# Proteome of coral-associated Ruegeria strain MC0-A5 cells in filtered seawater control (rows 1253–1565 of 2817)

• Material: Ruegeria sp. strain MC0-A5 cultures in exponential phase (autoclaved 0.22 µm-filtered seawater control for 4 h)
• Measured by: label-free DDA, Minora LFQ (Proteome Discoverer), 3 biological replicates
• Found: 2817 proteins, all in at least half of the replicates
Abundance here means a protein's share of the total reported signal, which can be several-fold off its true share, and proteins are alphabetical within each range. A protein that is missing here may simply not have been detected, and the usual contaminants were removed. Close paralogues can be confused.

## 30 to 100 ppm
gene_or_accession,protein
A5_00081,hypothetical protein
A5_00097,hypothetical protein
A5_00108,Flagellar hook protein FlgE
A5_00112,hypothetical protein
A5_00114,hypothetical protein
A5_00125,hypothetical protein
A5_00135,3-isopropylmalate dehydratase small subunit 1
A5_00152,hypothetical protein
A5_00186,hypothetical protein
A5_00189,Arsenite oxidase subunit AioB
A5_00206,UDP-N-acetylglucosamine 1-carboxyvinyltransferase
A5_00235,"Phosphoglycolate phosphatase, chromosomal"
A5_00236,Acetate kinase
A5_00257,Chorismate synthase
A5_00343,hypothetical protein
A5_00360,hypothetical protein
A5_00387,hypothetical protein
A5_00395,hypothetical protein
A5_00407,"1,3-propanediol dehydrogenase"
A5_00440,NADP-dependent malic enzyme
A5_00441,Ribokinase
A5_00444,Argininosuccinate synthase
A5_00450,33 kDa chaperonin
A5_00457,hypothetical protein
A5_00474,Arginine biosynthesis bifunctional protein ArgJ
A5_00488,Gamma-D-glutamyl-L-lysine dipeptidyl-peptidase
A5_00493,Beta-barrel assembly-enhancing protease
A5_00513,"Homogentisate 1,2-dioxygenase"
A5_00548,hypothetical protein
A5_00553,putative protein
A5_00591,Penicillin-insensitive murein endopeptidase
A5_00608,Nicotinate phosphoribosyltransferase
A5_00641,"Dicamba O-demethylase 1, ferredoxin reductase component"
A5_00645,Methionine aminopeptidase
A5_00682,tRNA pseudouridine synthase B
A5_00685,4-hydroxy-tetrahydrodipicolinate reductase
A5_00688,Glycine cleavage system transcriptional activator
A5_00700,Deoxyribose-phosphate aldolase
A5_00718,N-carbamoyl-L-amino acid hydrolase
A5_00724,"Bis(5'-nucleosyl)-tetraphosphatase, symmetrical"
A5_00729,Histidine ammonia-lyase
A5_00732,hypothetical protein
A5_00752,"2,3,4,5-tetrahydropyridine-2,6-dicarboxylate N-succinyltransferase"
A5_00758,Succinyl-diaminopimelate desuccinylase
A5_00760,Ribonuclease R
A5_00780,hypothetical protein
A5_00790,hypothetical protein
A5_00810,Transcriptional regulatory protein WalR
A5_00816,2-amino-5-chloromuconic acid deaminase
A5_00875,Bifunctional chorismate mutase/prephenate dehydratase
A5_00882,Oxygen-independent coproporphyrinogen III oxidase
A5_00892,hypothetical protein
A5_00925,30S ribosomal protein S19
A5_00937,30S ribosomal protein S14
A5_01016,Response regulator ArlR
A5_01096,Inner membrane protein YibH
A5_01125,hypothetical protein
A5_01176,hypothetical protein
A5_01180,Ribonuclease G
A5_01192,Glutamine transport ATP-binding protein GlnQ
A5_01206,hypothetical protein
A5_01266,hypothetical protein
A5_01289,hypothetical protein
A5_01335,hypothetical protein
A5_01338,HTH-type transcriptional regulator RafR
A5_01342,"Oligo-1,6-glucosidase 1"
A5_01397,UDP-3-O-(3-hydroxymyristoyl)glucosamine N-acyltransferase
A5_01454,Histidinol-phosphate aminotransferase
A5_01461,ATP-dependent Clp protease ATP-binding subunit ClpA
A5_01473,Low specificity L-threonine aldolase
A5_01486,N5-carboxyaminoimidazole ribonucleotide synthase
A5_01489,hypothetical protein
A5_01523,Ethylmalonyl-CoA/methylmalonyl-CoA epimerase
A5_01550,HTH-type transcriptional regulator MetR
A5_01565,Long-chain-fatty-acid--CoA ligase
A5_01577,hypothetical protein
A5_01624,HTH-type transcriptional regulator BetI
A5_01630,Propionyl-CoA carboxylase beta chain
A5_01632,hypothetical protein
A5_01636,hypothetical protein
A5_01641,Co-chaperone protein DjlA
A5_01645,DnaA regulatory inactivator Hda
A5_01656,hypothetical protein
A5_01658,Glycine betaine/carnitine transport ATP-binding protein GbuA
A5_01671,hypothetical protein
A5_01674,Imidazole glycerol phosphate synthase subunit HisH
A5_01676,hypothetical protein
A5_01683,ATP-dependent DNA helicase PcrA
A5_01690,"UDP-N-acetylmuramoyl-L-alanyl-D-glutamate--2,6-diaminopimelate ligase"
A5_01705,D-alanine--D-alanine ligase B
A5_01709,Cell division protein FtsZ
A5_01734,Esterase YbfF
A5_01737,NAD kinase
A5_01741,NADP-dependent malic enzyme
A5_01745,Thymidine phosphorylase
A5_01752,Fatty acid oxidation complex subunit alpha
A5_01758,hypothetical protein
A5_01780,Glucans biosynthesis protein G
A5_01788,"Hydrogenobyrinate a,c-diamide synthase"
A5_01789,Precorrin-4 C(11)-methyltransferase
A5_01794,Precorrin-2 C(20)-methyltransferase
A5_01815,hypothetical protein
A5_01848,Lactoylglutathione lyase
A5_01857,Threonine--tRNA ligase
A5_01890,hypothetical protein
A5_01897,Ribose-5-phosphate isomerase A
A5_01945,hypothetical protein
A5_01963,hypothetical protein
A5_01982,HTH-type transcriptional repressor NagR
A5_02057,Outer membrane protein OprM
A5_02081,Transcriptional regulatory protein CusR
A5_02107,Putative cystathionine beta-synthase
A5_02139,hypothetical protein
A5_02142,Homoserine O-acetyltransferase
A5_02150,Glycine betaine methyltransferase
A5_02161,Dihydroorotase
A5_02209,Carnitinyl-CoA dehydratase
A5_02222,Glyceraldehyde-3-phosphate dehydrogenase 2
A5_02237,Glutamate racemase
A5_02337,hypothetical protein
A5_02363,Phosphate regulon transcriptional regulatory protein PhoB
A5_02366,hypothetical protein
A5_02389,hypothetical protein
A5_02392,Cysteine desulfurase
A5_02401,hypothetical protein
A5_02416,"2-methoxy-6-polyprenyl-1,4-benzoquinol methylase, mitochondrial"
A5_02447,Cysteine--tRNA ligase
A5_02450,hypothetical protein
A5_02464,Anthranilate synthase component 1
A5_02467,Anthranilate phosphoribosyltransferase
A5_02492,Glucose-6-phosphate 1-dehydrogenase
A5_02500,Thiamine-phosphate synthase
A5_02502,Pseudouridine-5'-phosphate glycosidase
A5_02504,hypothetical protein
A5_02532,DNA-binding transcriptional regulator NtrC
A5_02556,Sec-independent protein translocase protein TatB
A5_02562,5'-nucleotidase SurE
A5_02584,LPS-assembly protein LptD
A5_02623,ABC transporter ATP-binding protein uup
A5_02629,3-oxoacyl-[acyl-carrier-protein] synthase 3
A5_02646,hypothetical protein
A5_02648,hypothetical protein
A5_02654,Ribosomal RNA large subunit methyltransferase I
A5_02685,4-hydroxy-3-methylbut-2-en-1-yl diphosphate synthase (flavodoxin)
A5_02735,Phosphoribosyl isomerase A
A5_02743,hypothetical protein
A5_02759,Dimethlysulfonioproprionate lyase DddP
A5_02775,3-alpha-hydroxycholanate dehydrogenase (NADP(+))
A5_02776,Thiol:disulfide interchange protein CycY
A5_02804,Sarcosine oxidase subunit delta
A5_02807,Putative pre-16S rRNA nuclease
A5_02827,Riboflavin synthase
A5_02881,D-xylose-binding periplasmic protein
A5_02904,Ureidoglycolate lyase
A5_02952,HTH-type transcriptional repressor NemR
A5_02971,hypothetical protein
A5_03034,hypothetical protein
A5_03062,hypothetical protein
A5_03096,hypothetical protein
A5_03102,Solute-binding protein
A5_03116,hypothetical protein
A5_03161,Thymidylate kinase
A5_03163,putative metal-dependent hydrolase YcfH
A5_03195,hypothetical protein
A5_03203,NADH-quinone oxidoreductase subunit B
A5_03207,Acetyl-/propionyl-coenzyme A carboxylase alpha chain
A5_03218,hypothetical protein
A5_03219,hypothetical protein
A5_03226,Glutathione import ATP-binding protein GsiA
A5_03236,Kynureninase
A5_03253,hypothetical protein
A5_03274,ATP-dependent Clp protease ATP-binding subunit ClpX
A5_03285,HTH-type transcriptional regulator HdfR
A5_03310,hypothetical protein
A5_03313,hypothetical protein
A5_03320,KHG/KDPG aldolase
A5_03321,Phosphogluconate dehydratase
A5_03334,S-methyl-5'-thioadenosine phosphorylase
A5_03341,putative FAD-linked oxidoreductase
A5_03366,hypothetical protein
A5_03374,T-protein
A5_03375,Formate--tetrahydrofolate ligase
A5_03392,hypothetical protein
A5_03414,(R)-benzylsuccinyl-CoA dehydrogenase
A5_03418,Glyceraldehyde-3-phosphate dehydrogenase 2
A5_03426,hypothetical protein
A5_03432,hypothetical protein
A5_03483,Protein LigF
A5_03485,putative ABC transporter ATP-binding protein YejF
A5_03496,hypothetical protein
A5_03503,Bifunctional protein PaaZ
A5_03537,hypothetical protein
A5_03562,Tetracenomycin-F1 monooxygenase
A5_03604,hypothetical protein
A5_03637,Crotonyl-CoA carboxylase/reductase
A5_03650,Mesaconyl-CoA hydratase
A5_03662,hypothetical protein
A5_03670,hypothetical protein
A5_03711,hypothetical protein
A5_03716,Molybdenum cofactor biosynthesis protein B
A5_03724,Dihydroorotase
A5_03751,Molybdopterin synthase catalytic subunit
A5_03761,hypothetical protein
A5_03777,hypothetical protein
A5_03910,hypothetical protein
A5_03938,hypothetical protein
A5_04010,hypothetical protein
A5_04015,hypothetical protein
A5_04019,Alpha-D-ribose 1-methylphosphonate 5-triphosphate synthase subunit PhnH
A5_04076,Glutathione import ATP-binding protein GsiA
A5_04081,Cytochrome bo(3) ubiquinol oxidase subunit 2
A5_04085,Multidrug export protein EmrA
A5_04090,hypothetical protein
A5_04091,hypothetical protein
A5_04137,Protein phosphatase PhpP
A5_04152,hypothetical protein
A5_04165,"2,3-bisphosphoglycerate-independent phosphoglycerate mutase"
A5_04192,"N(G),N(G)-dimethylarginine dimethylaminohydrolase"
A5_04218,L-cysteate sulfo-lyase
A5_04239,hypothetical protein
A5_04241,hypothetical protein
A5_04255,Aconitate hydratase B
A5_04318,Serine hydroxymethyltransferase 2
A5_04332,Solute-binding protein
B4_00151,hypothetical protein
B4_00409,4-methylaminobutanoate oxidase (formaldehyde-forming)
B4_00635,Cyclohexadienyl dehydrogenase
B4_00639,hypothetical protein
B4_00682,Thioredoxin reductase
B4_00726,hypothetical protein
B4_00738,Inositol-1-monophosphatase
B4_00817,UDP-glucose 4-epimerase
B4_00879,NAD-dependent methanol dehydrogenase
B4_00897,Maltose/maltodextrin import ATP-binding protein MalK
B4_00899,Vitamin B12 import ATP-binding protein BtuD
B4_01040,Propionyl-CoA carboxylase beta chain
B4_01157,putative GTP-binding protein EngB
B4_01282,DNA gyrase subunit B
B4_01293,Lactoylglutathione lyase
B4_01370,Glutathione import ATP-binding protein GsiA
B4_01648,putative D-xylose utilization operon transcriptional repressor
B4_01650,Carbamoyl-phosphate synthase small chain
B4_01698,HTH-type transcriptional regulator RutR
B4_01709,hypothetical protein
B4_01896,Glutaredoxin 4
B4_02011,Gamma-glutamyl phosphate reductase
B4_02018,Elongation factor Ts
B4_02029,Acyl-CoA dehydrogenase
B4_02040,hypothetical protein
B4_02074,hypothetical protein
B4_02094,hypothetical protein
B4_02188,Glucose-6-phosphate 1-dehydrogenase
B4_02207,hypothetical protein
B4_02239,Replicative DNA helicase
B4_02375,Segregation and condensation protein B
B4_02437,hypothetical protein
B4_02489,3-oxoacyl-[acyl-carrier-protein] reductase FabG
B4_02540,Serine--tRNA ligase
B4_02625,hypothetical protein
B4_02646,NADP-dependent malic enzyme
B4_02648,Acetyl-coenzyme A synthetase
B4_02690,putative metallo-hydrolase
B4_02743,Succinylornithine transaminase/acetylornithine aminotransferase
B4_02807,Peptidoglycan-associated lipoprotein
B4_02835,Holliday junction ATP-dependent DNA helicase RuvB
B4_02900,Cytidylate kinase
B4_02901,3-phosphoshikimate 1-carboxyvinyltransferase
B4_02906,Hemolysin C
B4_02960,Alpha-D-ribose 1-methylphosphonate 5-triphosphate synthase subunit PhnG
B4_03182,hypothetical protein
B4_03380,hypothetical protein
B4_03485,hypothetical protein
B4_03568,hypothetical protein
B4_03617,hypothetical protein
B4_03633,Alpha-ketoglutaric semialdehyde dehydrogenase 2
B4_03714,Phenylalanine--tRNA ligase beta subunit
B4_03723,Peptidoglycan-associated lipoprotein
B4_03814,Aspartate carbamoyltransferase
B4_03872,Glutathione-binding protein GsiB
B4_03904,Mesaconyl-CoA hydratase
B4_04009,Nicotinate phosphoribosyltransferase
B4_04042,Methionine aminopeptidase
B4_04268,hypothetical protein
B4_04282,Periplasmic murein peptide-binding protein
B4_04285,Glutathione import ATP-binding protein GsiA
B4_04287,Alginate biosynthesis protein AlgA
B4_04291,UDP-glucose 6-dehydrogenase
B4_04388,hypothetical protein
B4_04523,Carnitinyl-CoA dehydratase
B4_04667,hypothetical protein
B4_04695,Arabinose 5-phosphate isomerase KdsD
B4_04739,DNA gyrase subunit B
B4_04747,Iron uptake protein A1
B4_04785,DNA polymerase I
B4_04795,hypothetical protein
B4_04810,4-formylbenzenesulfonate dehydrogenase TsaC1/TsaC2
B4_04876,Curved DNA-binding protein
B4_05368,hypothetical protein
BG7_00013,hypothetical protein
BG7_00514,Ferredoxin-6
BG7_01117,KHG/KDPG aldolase
BG7_01318,putative phosphite transport system-binding protein PtxB
BG7_01446,hypothetical protein
BG7_02048,hypothetical protein
BG7_02264,Arginine biosynthesis bifunctional protein ArgJ
BG7_02418,hypothetical protein
BG7_02460,4-hydroxy-tetrahydrodipicolinate reductase
BG7_03199,3-methylmercaptopropionyl-CoA dehydrogenase
BG7_03241,P-loop guanosine triphosphatase YjiA
BG7_03334,hypothetical protein
BG7_03436,Monocarboxylate 2-oxoacid-binding periplasmic protein
BG7_03596,tRNA (cytidine/uridine/adenosine-2'-O-)-methyltransferase TrmJ
ENSBTAP00000022763,"ALB:p, Bos taurus albumin"